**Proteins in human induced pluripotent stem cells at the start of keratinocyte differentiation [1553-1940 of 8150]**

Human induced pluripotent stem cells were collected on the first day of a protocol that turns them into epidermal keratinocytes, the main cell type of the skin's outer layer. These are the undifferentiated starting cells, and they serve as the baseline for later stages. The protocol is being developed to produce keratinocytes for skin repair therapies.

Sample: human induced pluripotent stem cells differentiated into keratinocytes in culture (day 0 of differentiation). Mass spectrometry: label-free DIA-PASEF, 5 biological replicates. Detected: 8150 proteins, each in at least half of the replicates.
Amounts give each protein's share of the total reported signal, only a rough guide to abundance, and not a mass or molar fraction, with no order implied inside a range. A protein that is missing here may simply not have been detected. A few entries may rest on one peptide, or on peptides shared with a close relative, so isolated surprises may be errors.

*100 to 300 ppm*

- AARSD1
- ABHD10
- ABI1
- ACOT9
- ACP2
- ACSL4
- ADISSP
- AGO2
- AKR1E2
- ALDH4A1
- AP3D1
- AP3M1
- APOO
- ARHGEF7
- ARL6IP5
- ARL8A
- ARMT1
- BMS1
- BROX
- BTF3
- BYSL
- CCDC47
- CD2BP2
- CDC5L
- CEBPZ
- CEP85
- CHERP
- CHMP5
- CIAO1
- CLINT1
- CLTA
- CLUH
- CMAS
- COL18A1
- COPG1
- COPS3
- COPS5
- COPS8
- CRMP1
- CSK
- CSNK1A1
- CSNK2A2
- CSNK2B
- CTBP1
- CUL4A
- CWC27
- CYFIP1
- CYRIB
- DCAF7
- DCTD
- DDX20
- DDX23
- DDX50
- DERL1
- DHTKD1
- DNAAF5
- DNAJA3
- EIF2AK2
- EIF2B3
- ELAC2
- EMC1
- EMC2
- EPN1
- EXOSC2
- EXOSC4
- EXOSC8
- FAM3C
- FGF2
- FHL2
- GBF1
- GEMIN5
- GFUS
- GLMN
- GMPPB
- GNPNAT1
- GOLPH3
- GPD2
- GPT2
- GRHPR
- GRN
- GRWD1
- GSN
- H1-3
- HEBP1
- HEXB
- HGS
- HIBCH
- HINT1
- HK2
- HP1BP3
- HSPA2
- IDE
- IK
- ILVBL
- IMPA1
- INTS1
- IRF3
- IST1
- ITGA6
- KDM3B
- KPNA4
- KTN1
- LEO1
- LIG1
- LRRC40
- LSM14A
- LSS
- MACROD1
- METAP1
- MFSD10
- MINPP1
- MRE11
- MRPL22
- MRPL24
- MRPL4
- MRPL41
- MTCH1
- MTCH2
- MTX2
- MYDGF
- NCKAP1
- NIFK
- NLE1
- NOP10
- NQO1
- NTPCR
- NUCKS1
- NUP210
- NUP50
- NUP54
- OCLN
- ORC5
- OSTC
- P3H1
- PAK1
- PAK2
- PALS2
- PARN
- PBDC1
- PDHX
- PDS5A
- PEX5
- PFKM
- PGAM5
- PGLS
- PGRMC2
- PIGK
- PLCB3
- PLS1
- POGZ
- POLR2A
- POLR2B
- POLR2H
- PPP2R5E
- PPP6R3
- PTDSS1
- PTPN2
- PTRH2
- PUS1
- PWP1
- QDPR
- RAB18
- RAB33B
- RAB3B
- RAD21
- RANBP3
- RBM33
- RBPMS
- RDX
- REEP5
- RHEB
- RNH1
- RPA3
- RPRD1B
- RRP1
- RRP12
- SAFB2
- SCO1
- SCP2
- SEC61B
- SEC61G
- SF3B6
- SIN3A
- SIRT1
- SLTM
- SMAP1
- SMARCD1
- SMC2
- SMC4
- SNX12
- STAU1
- STK24
- STUB1
- SUMF2
- SUPT5H
- TBL1XR1
- THOP1
- THYN1
- TIAL1
- TKFC
- TMED2
- TMEM97
- TNFAIP2
- TOMM70
- TRIP12
- TSFM
- TUBA3E
- TUBB4B
- UBA3
- UBA6
- UBE2E1
- UTP6
- VAPB
- VRK1
- WDFY1
- WDR3
- WDR82
- ZC3H15
- ZFR
- ZIC2
- ZNF106
- ZNF532
- ZNF638

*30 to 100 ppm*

- ACBD3
- ACOT13
- ADNP
- AIP
- ANK3
- APP
- ARL6IP1
- ARMC1
- ATF7IP
- ATP5MJ
- AURKB
- BCKDHA
- BDH2
- BPTF
- C8orf33
- CAMK2D
- CBL
- CCAR1
- CCNK
- CDH1
- CGN
- CHD8
- CHEK1
- CIAPIN1
- CLCA2
- CLNS1A
- COPS7B
- CPD
- CROCC
- CUL1
- DARS2
- DCUN1D5
- DDX52
- DECR1
- DENR
- DNAJC9
- DNPEP
- DPF2
- EBNA1BP2
- EDF1
- EFL1
- EIF2B4
- EIF4G3
- ENY2
- ESF1
- FAF2
- FANCD2
- FKBP5
- FTSJ3
- GCSH
- GFM1
- GGH
- GIGYF2
- GLA
- GNAQ
- GPX8
- HMOX1
- HPF1
- HRNR
- IFT27
- ISOC1
- ITM2C
- JPT2
- KIFBP
- KYAT3
- LARS2
- LETM1
- LRP1
- LSR
- LUC7L3
- LYAR
- MAD2L1
- MANBA
- MAP2K6
- MCCC2
- MFAP1
- MORF4L1
- MPG
- MRPL16
- MRPL23
- MRPL47
- MRPL9
- MRPS31
- MTA3
- MVD
- NAA10
- NAGK
- NELFB
- NOC3L
- NOL9
- NOMO2
- NOP16
- NOSIP
- NPLOC4
- NSF
- NUP43
- OCIAD1
- OPA1
- PAIP1
- PAPOLA
- PARS2
- PCCA
- PDCD5
- PDS5B
- PICALM
- PIGS
- PIN4
- PLRG1
- PNPT1
- POLR1A
- POLR2C
- PPAN
- PPP1CC
- PPP1R7
- PQBP1
- PRPSAP1
- PRRC2A
- PSMD5
- PTCD3
- PUS7
- PYCR2
- RECQL
- RNF114
- RPA2
- RPLP2
- SEC22B
- SERPINB6
- SGPL1
- SLC25A22
- SLC29A1
- SLC44A1
- SMARCD2
- SMARCE1
- SNRPB2
- SNX3
- SNX6
- SPAG7
- SRC
- STX7
- SUMO1
- SUPT4H1
- SYMPK
- TARS3
- THOC1
- THOC2
- TIMM50
- TMEM167A
- TPP1
- TRIP10
- TRMT10C
- TSG101
- TST
- TTI1
- TUBB1
- TWF2
- UBA5
- UBAP2
- UCHL5
- UQCRB
- UQCRQ
- USP11
- VBP1
- XIAP
- ZPR1
- ZWILCH